**Alpha-mannosidase (CTHT_0067100), Chaetomium thermophilum [G0SGP6]**

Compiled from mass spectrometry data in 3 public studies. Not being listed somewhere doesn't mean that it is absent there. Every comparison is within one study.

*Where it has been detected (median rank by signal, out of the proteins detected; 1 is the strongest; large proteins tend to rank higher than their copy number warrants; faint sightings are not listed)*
• mycelium  no. 56 of 3700 (1 study)
• cultured cells  no. 2900 of 5000 (1 study)

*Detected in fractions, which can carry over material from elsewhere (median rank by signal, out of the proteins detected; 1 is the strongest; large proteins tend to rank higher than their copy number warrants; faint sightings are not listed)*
• cultured cells, high-molecular-weight SEC fractions  no. 260 of 3000 (1 study)